## Rab3c Ras-related protein Rab-3C in Mus musculus

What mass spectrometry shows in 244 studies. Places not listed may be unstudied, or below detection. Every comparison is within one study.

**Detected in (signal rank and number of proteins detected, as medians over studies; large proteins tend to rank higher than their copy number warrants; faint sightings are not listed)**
- primary neurons — no. 300 of 9200 (1 study)
- hippocampal neurons — no. 380 of 8000 (1 study)
- frontal cortex — no. 340 of 4200 (3 studies, 240 to 640)
- dentate gyrus — no. 360 of 3800 (2 studies, 150 to 560)
- ventral tegmental area — no. 330 of 3200 (1 study)
- caudate putamen — no. 230 of 1500 (1 study)
- prefrontal cortex — no. 480 of 5600 (4 studies, 290 to 930)
- brainstem — no. 450 of 5000 (2 studies, 400 to 510)
- hypothalamus — no. 420 of 3900 (9 studies, middle half 340 to 710)
- medial forebrain bundle — no. 260 of 1500 (1 study)
- brain — no. 500 of 4400 (46 studies, middle half 450 to 880)
- cortex — no. 440 of 3400 (4 studies, 260 to 720)
- hippocampus — no. 500 of 4100 (47 studies, middle half 280 to 660)
- striatum — no. 560 of 4700 (11 studies, middle half 390 to 600)
- olfactory bulb — no. 510 of 3600 (3 studies, 350 to 630)
- nucleus accumbens — no. 350 of 1700 (4 studies, 180 to 420)
- ventral mesencephalon — no. 340 of 1500 (1 study)
- Purkinje cells — no. 470 of 2600 (1 study)
- astrocytes — no. 750 of 6200 (1 study)
- cerebral cortex — no. 720 of 5000 (13 studies, middle half 430 to 880)
- cerebellum — no. 730 of 3600 (11 studies, middle half 620 to 840)
- dentate gyrus granule cell layer — no. 740 of 3700 (1 study)
- spinal cord — no. 740 of 3400 (4 studies, 360 to 1300)
- medial prefrontal cortex — no. 620 of 2400 (1 study)
- corpus callosum — no. 940 of 5100 (2 studies, 810 to 1100)
- retina — no. 830 of 3800 (14 studies, middle half 570 to 1100)
- mixed forebrain culture — no. 780 of 3300 (1 study)
- hippocampal CA pyramidal cell layer — no. 840 of 3800 (1 study)
- thalamus — no. 990 of 5200 (2 studies, 340 to 1600)
- Neuro-2a cells — no. 1000 of 5200 (4 studies, 820 to 1500)
- cultured hippocampal neurons — no. 960 of 4400 (1 study)
- cerebral microvessels — no. 780 of 2300 (1 study)
- hippocampal graft (Homo sapiens with Mus musculus) — no. 1500 of 7600 (1 study)
- neural retina — no. 1300 of 6200 (2 studies, 990 to 1700)
- cortical neurons — no. 1200 of 5200 (8 studies, middle half 780 to 1700)
- forebrain — no. 1200 of 4700 (2 studies, 490 to 1900)
- circle of Willis — no. 1300 of 4000 (1 study)
- motor cortex — no. 920 of 2100 (1 study)
- cortico-hippocampal neurons — no. 1300 of 3800 (1 study)
- midbrain — no. 1500 of 5100 (1 study)
- hippocampal slice culture — no. 950 of 1700 (1 study)
- cortical neurons (Mus musculus with West Nile virus) — no. 1700 of 4800 (1 study)
- monocytic MDSCs — no. 1200 of 1900 (1 study)
- large intestine — no. 2500 of 7300 (1 study)
- pancreatic islets — no. 2700 of 7200 (4 studies, 1600 to 3900)
- embryonic cerebral cortex — no. 2600 of 6200 (2 studies, 2000 to 3100)
- dorsal root ganglion — no. 3100 of 8800 (2 studies, 2800 to 3400)
- neuroblastoma tumor — no. 3100 of 8200 (2 studies, 1200 to 5000)
- microglia — no. 2800 of 6300 (3 studies, 1800 to 3900)
- forebrain excitatory neurons — no. 2500 of 4700 (1 study)
- NSC-34 cells — no. 2900 of 6300 (1 study)
- lung tumor — no. 2500 of 4400 (1 study)
- Paneth cells — no. 2600 of 4600 (1 study)
- stomach — no. 3300 of 7400 (2 studies, 3100 to 3600)
- kidney — no. 4000 of 11000 (1 study)
- Paneth cells (Mus musculus with Salmonella enterica) — no. 2800 of 4600 (1 study)
- sciatic nerve — no. 3700 of 7000 (3 studies, 3300 to 4800)
- heart — no. 3300 of 5200 (2 studies, 2700 to 3900)
- cortical GFP-negative cells — no. 3200 of 4700 (1 study)
- spinal cord macrophages — no. 4400 of 8400 (1 study)
- embryo head — no. 4300 of 7400 (1 study)
- colon — no. 4900 of 9400 (2 studies, 4600 to 5300)
- subcutaneous white adipose tissue — no. 4000 of 6100 (1 study)
- lung — no. 5000 of 8800 (2 studies, 3500 to 6400)

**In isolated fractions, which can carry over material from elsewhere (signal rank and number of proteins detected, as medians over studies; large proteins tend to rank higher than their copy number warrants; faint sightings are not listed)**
- cerebral cortex, synaptosomes — no. 66 of 8100 (1 study)
- hippocampus, cytosol — no. 87 of 7800 (1 study)
- cerebral cortex, cytosol — no. 120 of 8200 (1 study)
- striatum synaptosomes, synaptosomes — no. 89 of 2500 (1 study)
- brain, synaptic vesicles — no. 130 of 3100 (1 study)
- striatum, synaptosomes — no. 160 of 4300 (2 studies, 120 to 200)
- cortical neuron neurites, neurites — no. 180 of 4500 (1 study)
- hippocampus, synaptosomes — no. 200 of 4000 (4 studies, 51 to 590)
- hippocampus, FACS-sorted mossy fiber synaptosomes — no. 220 of 2400 (1 study)
- striatum, synaptic membranes — no. 250 of 2700 (2 studies, 70 to 430)
- brain, synaptosomes — no. 260 of 1800 (1 study)
- brain, synaptoneurosomes — no. 400 of 4300 (1 study)
- cortical neuron soma, soma — no. 480 of 5800 (1 study)
- brain, membranes — no. 420 of 4000 (2 studies, 390 to 440)
- cerebellar neurons, axons — no. 240 of 1100 (1 study)
- striatum, synaptic mitochondria — no. 230 of 1000 (1 study)
- retina, membranes — no. 500 of 4200 (1 study)
- hippocampus, autophagic vesicles — no. 340 of 1800 (1 study)
- inferior colliculus, synaptosome-enriched P2 fraction — no. 560 of 4700 (1 study)
- cerebral cortex, synaptoneurosomes — no. 600 of 5500 (2 studies, 330 to 880)
- brain, myelin — no. 340 of 1600 (1 study)
- synaptosomes — no. 420 of 2300 (2 studies, 390 to 460)
- brain, mitochondria — no. 440 of 2400 (3 studies, 260 to 490)
- brain, extracellular vesicles — no. 530 of 2900 (2 studies, 150 to 910)
- forebrain, integral membranes — no. 460 of 1900 (1 study)
- hippocampus, P2 membrane fraction — no. 660 of 2900 (1 study)
- brain and spinal cord, myelin — no. 830 of 4400 (1 study)
- frontal cortex, synaptosomes — no. 840 of 3100 (1 study)

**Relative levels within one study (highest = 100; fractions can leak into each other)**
- brain 100, kidney 16, liver 11
- brain 100, kidney 16, liver 15
- brain 100, stomach 6, heart 5, large intestine 4, down to subcutaneous white adipose tissue 4
- dorsal spinal cord 100, dorsal root ganglion 5, sciatic nerve 4, paw skin 3
- hippocampus 100, frontal cortex 79, olfactory bulb 72, striatum 70, down to cerebellum 35

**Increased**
- 4 weeks vs 1 week of age, in brain of C57BL/6J mice: 2.8x (n=9)
- high-fat diet-induced obesity vs chow-fed control, in inguinal white adipose tissue of adult male C57BL/6J mice: 1.8x (n=5)
- E15.5 vs E14, in neocortex lysate of CD-1 mice: 2.8x (n=3)
- spared nerve injury vs sham surgery, 7 days after, in sciatic nerve of 12-week-old female mice: 2.1x (n=6)
- spared nerve injury vs sham surgery, 7 days after, in sciatic nerve of 4-week-old female mice: 2.2x (n=6)
- spared nerve injury vs sham surgery, 14 days after, in sciatic nerve of 4-week-old female mice: 1.9x (n=5)
- spared nerve injury vs sham surgery, 7 days after, in sciatic nerve of 12-week-old male mice: 2.3x (n=6); this study has 2 more such comparisons

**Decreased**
- DSS colitis day 10 vs healthy, in decellularized extracellular matrix of colon from mice: 2.8x (n=5)
- DSS colitis day 38 vs healthy, in decellularized extracellular matrix of colon from mice: 9.6x (n=5)
- DSS colitis day 80 vs healthy, in decellularized extracellular matrix of colon from mice: 4.8x (n=5)
- Alpk3 W1538X mutant (control AAV9) vs wild type, in hearts of adult C57BL/6J mice: 2.2x (n=5)
- Pkp2 conditional knockout vs control, in right ventricle of mice: 1.3x (n=5)
- R6/2 vs non-carrier, both with astrocyte-targeted ZFP, in striatum of mice: 2x (n=3)

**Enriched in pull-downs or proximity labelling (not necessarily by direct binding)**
- astrocyte TurboID endfoot pull-down vs tdTomato control pull-down, both PBS-injected, in streptavidin pull-downs of biotinylated proteins from isolated cortical blood vessels of adult mice with astrocyte-specific AAV expression: 2.7x (n=3)
- astrocyte TurboID endfoot pull-down vs tdTomato control pull-down, both LPS-injected, in streptavidin pull-downs of biotinylated proteins from isolated cortical blood vessels of adult mice with astrocyte-specific AAV expression: 3.8x (n=3)
- Advillin-Cre TurboID vs Cre-negative control, both given biotin water, in streptavidin pull-downs from plantar paw skin of adult mice fed biotin water: 5.1x (n=9)
- APEX2 labeling vs APEX2-negative control, in streptavidin pull-downs from striatum of adult mice with APEX2 expressed in dopaminergic neurons: 9.2x (n=4)

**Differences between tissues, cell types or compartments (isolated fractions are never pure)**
- pericentric heterochromatin vs whole nuclei, brain, in Mus musculus brain: quantified only in brain nuclei (n=3)
- brain capillary fraction vs whole brain lysate, in Mus musculus: 5.3x lower (n=4)
- isolated brain endothelial cells vs full brain tissue, in Mus musculus: quantified only in Full brain (n=4)
- cerebellum vs hippocampus, males, in Mus musculus synaptic membranes: 1.6x higher (n=4)
- cerebellum vs frontal cortex, in Mus musculus: 2.3x lower (n=8)
- dorsal spinal cord vs dorsal root ganglia, in Mus musculus: 19x higher (n=6)
- villi vs crypts, both pair-fed, in Mus musculus: 2.3x lower (n=7)
- kidney vs brain, in Mus musculus: 6.5x lower (n=2)
- liver vs brain, in Mus musculus: 8.8x lower (n=2)
- liver vs brain, in Mus musculus: 6.8x lower (n=2)